## PF3D7_0424500 non-specific serine/threonine protein kinase, Plasmodium falciparum

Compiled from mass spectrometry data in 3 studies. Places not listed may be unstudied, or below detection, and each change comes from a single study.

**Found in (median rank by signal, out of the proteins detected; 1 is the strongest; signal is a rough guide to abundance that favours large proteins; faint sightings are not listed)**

- asexual blood stage (Plasmodium falciparum with Homo sapiens) — no. 1700 of 5900 (1 study)
- cultured cells — no. 1500 of 3800 (2 studies, 1100 to 2000)
- gametocytes — no. 2000 of 4300 (1 study)